## Ataxin-2 homolog (Atx2), Drosophila melanogaster

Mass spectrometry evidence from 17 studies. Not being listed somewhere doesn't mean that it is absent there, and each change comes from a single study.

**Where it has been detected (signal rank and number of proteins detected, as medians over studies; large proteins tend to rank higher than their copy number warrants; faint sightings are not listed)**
testis  no. 1000 of 5700 (1 study)
preblastoderm embryo extract  no. 870 of 2500 (1 study)
prepupa  no. 1500 of 6900 (1 study)
S2R+ cells  no. 1300 of 4200 (1 study)
S2 cells (Drosophila melanogaster with Cricket paralysis virus)  no. 870 of 1400 (1 study)
embryo  no. 940 of 1600 (1 study)
S2 cells  no. 900 of 1400 (1 study)
head  no. 1700 of 4600 (4 studies, 500 to 2400)
male accessory gland  no. 1000 of 1500 (1 study)
whole body  no. 2000 of 4900 (2 studies, 1600 to 2500)
larva  no. 2700 of 5100 (2 studies, 2100 to 3300)

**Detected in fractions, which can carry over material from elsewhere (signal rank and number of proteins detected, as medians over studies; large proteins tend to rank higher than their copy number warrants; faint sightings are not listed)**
S2 cells, lipid droplets  no. 610 of 4100 (1 study)
embryo, nucleus  no. 660 of 3600 (1 study)
L2-4 cells, chromatin  no. 700 of 3400 (1 study)
L2-4 cells, soluble nuclear extract  no. 1000 of 3800 (1 study)

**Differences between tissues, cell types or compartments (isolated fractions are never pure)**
jump muscle vs flight muscle [Drosophila melanogaster]: 1.6× higher (n=2)